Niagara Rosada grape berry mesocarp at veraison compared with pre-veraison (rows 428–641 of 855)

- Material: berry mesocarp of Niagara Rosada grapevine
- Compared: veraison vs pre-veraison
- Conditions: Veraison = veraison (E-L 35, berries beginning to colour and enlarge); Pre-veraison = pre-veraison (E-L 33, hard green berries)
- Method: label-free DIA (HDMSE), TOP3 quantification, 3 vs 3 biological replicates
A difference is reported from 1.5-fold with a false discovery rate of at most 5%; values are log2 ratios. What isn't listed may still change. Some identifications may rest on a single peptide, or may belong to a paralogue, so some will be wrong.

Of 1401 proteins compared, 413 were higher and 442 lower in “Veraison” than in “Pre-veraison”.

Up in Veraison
gene,protein name,log2 fold change,replicates agreeing
VIT_14s0030g01810,40S ribosomal protein S3a,+1.4,3/3
VIT_10s0092g00120,Gamma-soluble NSF attachment protein,+1.4,3/3
VIT_06s0004g04390,UDP-glucuronate decarboxylase,+1.4,3/3
VIT_12s0059g01310,Small ubiquitin-related modifier,+1.4,3/3
VIT_08s0040g03100,GST N-terminal domain-containing protein,+1.4,3/3
VIT_19s0014g02840,3-deoxy-manno-octulosonate cytidylyltransferase,+1.4,3/3
VIT_18s0001g06200,Serine/threonine-protein phosphatase 2A activator,+1.4,3/3
VIT_11s0065g00140,Protein kinase domain-containing protein,+1.4,3/3
VIT_09s0002g06160,Protein kinase domain-containing protein,+1.4,3/3
VIT_06s0004g05430,"Tropinone reductase-like, chloroplastic",+1.4,3/3
VIT_05s0094g00930,HotDog ACOT-type domain-containing protein,+1.4,3/3
VIT_07s0129g00490,Subtilisin-like protease SBT1.7,+1.4,3/3
VIT_12s0059g00770,L-ascorbate oxidase-like,+1.3,3/3
VIT_02s0025g04340,Thaumatin-like protein,+1.3,3/3
VIT_14s0066g00800,DUF1421 domain-containing protein,+1.3,3/3
VIT_08s0007g00120,UBC core domain-containing protein,+1.3,3/3
VIT_16s0098g00850,Caffeic acid 3-O-methyltransferase,+1.3,3/3
VIT_06s0004g05730,Usp domain-containing protein,+1.3,3/3
VIT_19s0085g00720,3-deoxy-8-phosphooctulonate synthase,+1.3,3/3
VIT_09s0018g01940,Pyruvate dehydrogenase E1 component subunit alpha,+1.3,3/3
VIT_18s0001g09420,PRISE-like Rossmann-fold domain-containing protein,+1.3,3/3
VIT_17s0000g09870,MI domain-containing protein,+1.3,3/3
VIT_00s0531g00050,"Acetyl-CoA acetyltransferase, cytosolic 2",+1.3,3/3
PIP1,Putative aquaporin,+1.3,3/3
VIT_14s0030g01560,Cysteine synthase,+1.3,3/3
VIT_08s0007g05370,Str_synth domain-containing protein,+1.3,3/3
VIT_01s0011g00570,X8 domain-containing protein,+1.3,3/3
VIT_08s0040g00010,Protein kinase domain-containing protein,+1.3,3/3
VIT_04s0008g01430,Aminopeptidase,+1.3,3/3
VIT_17s0000g09690,Protein-L-isoaspartate O-methyltransferase,+1.3,3/3
VIT_11s0052g00020,Ubiquitin-specific protease family C19-related protein,+1.3,3/3
VIT_18s0001g15090,Ras-related protein RABC1,+1.3,3/3
VIT_04s0008g04210,Two-on-two hemoglobin-3,+1.3,3/3
VIT_14s0060g02140,Stress-related protein,+1.3,3/3
VIT_00s0404g00080,Vacuolar protein sorting-associated protein 28 homolog,+1.3,3/3
VIT_08s0007g01340,PI31_Prot_N domain-containing protein,+1.3,3/3
VIT_00s0131g00250,Uncharacterized protein,+1.2,3/3
VIT_11s0016g02950,Profilin,+1.2,3/3
VIT_06s0080g00980,Secoisolariciresinol dehydrogenase,+1.2,3/3
VIT_15s0021g01660,Plasma membrane ATPase,+1.2,3/3
VIT_13s0067g00180,Lactamase_B domain-containing protein,+1.2,3/3
VIT_05s0077g02040,FAA_hydrolase domain-containing protein,+1.2,3/3
VIT_02s0025g04730,glyoxylate reductase (NADP(+)),+1.2,3/3
VIT_08s0007g02350,LEA_2 domain-containing protein,+1.2,3/3
VIT_11s0016g00020,Eukaryotic translation initiation factor 5A,+1.2,3/3
VIT_09s0002g03250,Profilin,+1.2,3/3
VIT_06s0004g04470,Heat shock cognate 70 kDa protein,+1.2,3/3
VIT_01s0011g04990,Protein groES,+1.2,3/3
VIT_12s0057g01270,AMP-binding domain-containing protein,+1.2,3/3
VIT_03s0038g02500,SKP1-like protein,+1.2,3/3
VIT_05s0051g00870,Glutathione reductase,+1.2,3/3
VIT_06s0004g04930,Oxysterol-binding protein-related protein 3C,+1.2,3/3
VIT_01s0011g05370,"Phosphoglucomutase (alpha-D-glucose-1,6-bisphosphate-dependent)",+1.2,3/3
VIT_04s0008g00760,PITH domain-containing protein,+1.2,3/3
VIT_02s0025g01330,Rhamnogalacturonase A/B/Epimerase-like pectate lyase domain-containing protein,+1.1,3/3
VIT_04s0079g00800,DJ-1/PfpI domain-containing protein,+1.1,3/3
VIT_06s0004g04090,Ribosomal_L23eN domain-containing protein,+1.1,3/3
VIT_07s0031g02480,Beta-galactosidase,+1.1,3/3
VIT_12s0059g01060,Fatty acid hydroperoxide lyase 1,+1.1,3/3
VIT_01s0026g01640,PHB domain-containing protein,+1.1,3/3
TMT2,Putative tonoplastic monosaccharide transporter,+1.1,3/3
VIT_04s0023g01300,Xaa-Pro aminopeptidase,+1.1,3/3
VIT_15s0046g03030,C2 domain-containing protein,+1.1,3/3
VIT_16s0022g00670,Beta-fructofuranosidase,+1.1,3/3
VIT_15s0046g03570,Short-chain dehydrogenase/reductase,+1.1,3/3
VIT_11s0016g03210,Malic enzyme,+1.1,3/3
VIT_09s0002g03620,Malic enzyme,+1.1,3/3
VIT_04s0023g01320,NAD(P)H dehydrogenase (quinone),+1.1,3/3
VIT_10s0071g01100,Alpha-galactosidase,+1.1,3/3
VIT_04s0023g03620,VWFA domain-containing protein,+1.1,3/3
VIT_10s0116g00290,SEP domain-containing protein,+1.1,3/3
VIT_13s0067g02950,Macro domain-containing protein,+1.1,3/3
VIT_12s0057g01470,Ras-related protein RABB1c,+1.1,3/3
VIT_09s0018g01180,Hydroxyisourate hydrolase,+1.1,3/3
VIT_03s0038g03270,Protein kinase domain-containing protein,+1.0,3/3
VIT_06s0009g02550,Protein groES,+1.0,3/3
VIT_18s0001g07230,"Protein CutA, chloroplastic",+1.0,3/3
VIT_06s0009g02790,Amidohydro-rel domain-containing protein,+1.0,3/3
VIT_08s0007g07000,Dirigent protein,+1.0,3/3
VIT_01s0011g00560,Plasma membrane-associated cation-binding protein 1,+1.0,3/3
VIT_10s0003g05320,Tubulin beta chain,+1.0,3/3
VIT_12s0035g00310,Protein kinase domain-containing protein,+1.0,3/3
VIT_01s0011g03690,Usp domain-containing protein,+1.0,3/3
VIT_01s0011g01900,GST C-terminal domain-containing protein,+1.0,3/3
VIT_18s0001g07240,14_3_3 domain-containing protein,+1.0,3/3
VIT_01s0011g03680,Usp domain-containing protein,+1.0,3/3
VIT_14s0066g00960,Glutaredoxin domain-containing protein,+1.0,3/3
VIT_16s0013g00520,GTP-binding protein YPTM2,+1.0,3/3
VIT_14s0171g00440,Glyceraldehyde-3-phosphate dehydrogenase,+1.0,3/3
VIT_18s0001g07130,GRAM domain-containing protein,+1.0,3/3
VIT_10s0071g00840,DUF6817 domain-containing protein,+1.0,3/3
VIT_05s0051g00590,Pectate lyase,+1.0,3/3
VIT_19s0014g01900,Protein transport protein Sec24-like,+1.0,3/3
VIT_11s0016g00780,Cupin_5 domain-containing protein,+1.0,3/3
VIT_04s0008g07400,NAD(P)-bd_dom domain-containing protein,+1.0,3/3
VIT_00s1506g00010,Uncharacterized protein,+1.0,3/3
VIT_08s0007g08110,1-acylglycerol-3-phosphate O-acyltransferase,+1.0,3/3
VIT_03s0091g00080,S-methyl-5-thioribose kinase,+1.0,3/3
VIT_13s0064g01390,Ribosomal_L6e_N domain-containing protein,+1.0,3/3
VIT_08s0056g00500,Uncharacterized protein,+1.0,2/2
VIT_14s0030g02020,Aldo_ket_red domain-containing protein,+1.0,3/3
VIT_16s0098g01200,Probable 6-phosphogluconolactonase,+0.9,3/3
VIT_14s0060g01920,PUA domain-containing protein,+0.9,3/3
VIT_03s0063g02500,C-CAP/cofactor C-like domain-containing protein,+0.9,3/3
VIT_18s0001g14860,SKP1-like protein,+0.9,3/3
VIT_18s0001g01430,GFO_IDH_MocA domain-containing protein,+0.9,3/3
VIT_19s0015g01190,UBC core domain-containing protein,+0.9,3/3

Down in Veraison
gene,protein,log2 fold change,replicates agreeing
VIT_08s0040g02540,Diaminopimelate epimerase,-1.6,3/3
VIT_15s0021g00480,Dynamin-related protein 1E,-1.6,3/3
VIT_09s0070g00050,40S ribosomal protein S12,-1.6,3/3
VIT_14s0060g02410,ACB domain-containing protein,-1.6,3/3
VIT_12s0028g02340,Ketol-acid reductoisomerase,-1.6,3/3
VIT_18s0001g06720,Rieske domain-containing protein,-1.5,3/3
VIT_00s1355g00010,ATP-dependent Clp protease proteolytic subunit,-1.5,2/2
VIT_17s0000g06450,Ribulose-phosphate 3-epimerase,-1.5,3/3
VIT_14s0068g00720,Ribonuclease,-1.5,3/3
VIT_07s0005g02220,"Chlorophyll a-b binding protein, chloroplastic",-1.5,3/3
2KGR,Glyoxylate/hydroxypyruvate/pyruvate reductase 2KGR,-1.5,3/3
VIT_17s0000g06270,Malate dehydrogenase,-1.5,3/3
VIT_03s0038g02320,L-ascorbate peroxidase,-1.5,3/3
VIT_07s0104g01810,Glutathione transferase,-1.5,3/3
VIT_12s0057g00630,"Chlorophyll a-b binding protein, chloroplastic",-1.5,3/3
VIT_14s0066g01550,Aldedh domain-containing protein,-1.5,3/3
VIT_00s0373g00010,Tubulin alpha chain,-1.5,3/3
VIT_18s0001g11140,Peptidase_S9 domain-containing protein,-1.5,3/3
VIT_16s0022g02320,"Phosphoglucomutase (alpha-D-glucose-1,6-bisphosphate-dependent)",-1.5,3/3
VIT_07s0005g00250,CS domain-containing protein,-1.5,3/3
VIT_03s0038g03110,SEC1 family transport protein SLY1,-1.5,3/3
VIT_03s0038g00670,Fructose-bisphosphate aldolase,-1.5,3/3
VIT_00s0203g00140,PB1 domain-containing protein,-1.5,3/3
VIT_14s0060g00820,Epimerase domain-containing protein,-1.4,3/3
VIT_07s0005g03980,RRM domain-containing protein,-1.4,3/3
VIT_01s0146g00110,Peptidyl-prolyl cis-trans isomerase,-1.4,3/3
VIT_03s0038g02510,glycerate dehydrogenase,-1.4,3/3
VIT_17s0000g05540,Plasma membrane ATPase,-1.4,3/3
VIT_12s0055g01100,3-hydroxyacyl-[acyl-carrier-protein] dehydratase,-1.4,2/2
VIT_14s0083g00110,Allene-oxide cyclase,-1.4,3/3
VIT_17s0000g02450,Tubulin beta chain,-1.4,3/3
VIT_04s0043g00440,Ribosomal_S7 domain-containing protein,-1.4,3/3
VIT_19s0015g01010,Farnesyl pyrophosphate synthase 1,-1.4,3/3
VIT_18s0001g07280,Glucose-6-phosphate isomerase,-1.4,3/3
VIT_03s0091g00740,EGF_CA domain-containing protein,-1.4,3/3
VIT_05s0020g02240,At4g15545-like C-terminal domain-containing protein,-1.4,3/3
VIT_00s0389g00020,ACOX domain-containing protein,-1.4,3/3
VIT_06s0004g06390,Glycosyltransferase,-1.3,3/3
VIT_03s0091g00700,ATP-dependent Clp protease proteolytic subunit,-1.3,3/3
VIT_06s0061g01600,60S acidic ribosomal protein P2B,-1.3,3/3
VIT_12s0028g03380,ADP/ATP translocase,-1.3,3/3
VIT_18s0041g01360,"Protein TIC 40, chloroplastic",-1.3,3/3
VIT_01s0026g02340,Methyltransferase,-1.3,3/3
VIT_07s0031g03220,Patellin-3,-1.3,3/3
VIT_03s0180g00130,D-3-phosphoglycerate dehydrogenase,-1.3,3/3
VIT_06s0061g00460,Lactoylglutathione lyase,-1.3,3/3
VIT_18s0122g00960,Glyceraldehyde-3-phosphate dehydrogenase,-1.3,3/3
VIT_08s0056g00810,GrpE protein homolog,-1.3,3/3
VIT_18s0122g00890,Dolichyl-diphosphooligosaccharide--protein glycosyltransferase subunit 1,-1.3,3/3
VIT_18s0001g10040,Leucine-rich repeat-containing N-terminal plant-type domain-containing protein,-1.3,3/3
VIT_17s0000g03690,Ribulose bisphosphate carboxylase small subunit,-1.3,3/3
VIT_04s0008g01750,KH type-2 domain-containing protein,-1.3,3/3
VIT_12s0035g00760,ATP phosphoribosyltransferase,-1.3,3/3
VIT_16s0022g01460,Ribosomal_S10 domain-containing protein,-1.2,3/3
VIT_17s0000g10250,PCI domain-containing protein,-1.2,3/3
VIT_18s0041g00420,CRAL-TRIO domain-containing protein,-1.2,3/3
VIT_05s0077g02140,Uncharacterized protein,-1.2,3/3
VIT_04s0008g05990,Threonine synthase,-1.2,3/3
VIT_19s0090g00390,"Reactive Intermediate Deaminase A, chloroplastic",-1.2,3/3
VIT_19s0085g00600,Glyceraldehyde-3-phosphate dehydrogenase,-1.2,3/3
VIT_05s0020g00720,Protein kinase domain-containing protein,-1.2,3/3
VIT_07s0005g02010,Nitrogen regulatory protein P-II-like,-1.2,3/3
VIT_09s0002g04810,Coatomer subunit beta',-1.2,3/3
VIT_13s0019g02050,ATPase_AAA_core domain-containing protein,-1.2,2/2
VIT_04s0008g02320,Coatomer subunit beta,-1.2,3/3
VIT_15s0046g03200,RNA helicase,-1.2,3/3
VIT_17s0000g04540,Phosphopyruvate hydratase,-1.2,3/3
VIT_02s0025g00340,Pyr_redox_2 domain-containing protein,-1.2,3/3
VIT_02s0025g05140,ATP-dependent Clp protease proteolytic subunit,-1.2,3/3
VIT_03s0038g01780,"Triosephosphate isomerase, chloroplastic",-1.2,3/3
VIT_18s0072g00970,PDZ domain-containing protein,-1.2,3/3
VIT_18s0001g00760,Plastocyanin,-1.2,3/3
VIT_07s0151g01110,"Ribosome-recycling factor, chloroplastic",-1.2,3/3
VIT_07s0031g01230,Ribosomal_L7Ae domain-containing protein,-1.2,3/3
VIT_00s0323g00080,"Elongation factor G, chloroplastic",-1.2,3/3
VIT_17s0000g07330,RRM domain-containing protein,-1.2,3/3
VIT_08s0007g07400,Glutamate dehydrogenase,-1.1,3/3
VIT_00s0253g00010,Pyruvate decarboxylase,-1.1,3/3
VIT_00s0551g00010,Aconitase_C domain-containing protein,-1.1,3/3
VIT_14s0066g00450,Altered inheritance of mitochondria protein 32,-1.1,3/3
VIT_08s0007g00530,NAD(P)-bd_dom domain-containing protein,-1.1,3/3
VIT_03s0063g02100,Dolichyl-diphosphooligosaccharide--protein glycosyltransferase 48 kDa subunit,-1.1,3/3
VIT_03s0088g01250,Aldo_ket_red domain-containing protein,-1.1,3/3
VIT_08s0056g01640,3-isopropylmalate dehydratase,-1.1,3/3
VIT_12s0057g00670,HATPase_c domain-containing protein,-1.1,3/3
VIT_06s0004g02890,Protein disulfide-isomerase,-1.1,3/3
VIT_08s0007g02490,Thioredoxin-dependent peroxiredoxin,-1.1,3/3
VIT_17s0000g07260,X8 domain-containing protein,-1.1,3/3
VIT_08s0007g03970,Glutaredoxin-dependent peroxiredoxin,-1.1,3/3
VIT_00s0670g00010,T-complex protein 1 subunit eta,-1.1,3/3
VIT_17s0000g07640,NTP_transferase domain-containing protein,-1.1,3/3
VIT_07s0031g02560,RCC1-like domain-containing protein,-1.1,3/3
VIT_07s0005g01530,ATP-dependent Clp protease proteolytic subunit,-1.1,3/3
rbcL,Ribulose bisphosphate carboxylase large chain,-1.1,3/3
VIT_08s0032g01020,ML domain-containing protein,-1.1,3/3
VIT_07s0129g01090,ADP-ribosylation factor,-1.1,3/3
VIT_04s0008g01550,SHSP domain-containing protein,-1.1,3/3
VIT_11s0037g00080,40S ribosomal protein S12,-1.1,3/3
VIT_12s0121g00230,Fn3_like domain-containing protein,-1.0,3/3
VIT_08s0007g01980,MPN domain-containing protein,-1.0,3/3
VIT_17s0000g06980,40S ribosomal protein S19-3,-1.0,3/3
VIT_17s0000g08410,Peroxisomal membrane protein PEX14,-1.0,3/3
VIT_06s0004g04570,Actin,-1.0,3/3
VIT_10s0003g03070,3-oxoacyl-[acyl-carrier-protein] synthase,-1.0,3/3
VIT_17s0000g03620,"20 kDa chaperonin, chloroplastic",-1.0,3/3
psaA,Photosystem I P700 chlorophyll a apoprotein A1,-1.0,3/3
VIT_19s0014g03660,"Chlorophyll a-b binding protein, chloroplastic",-1.0,3/3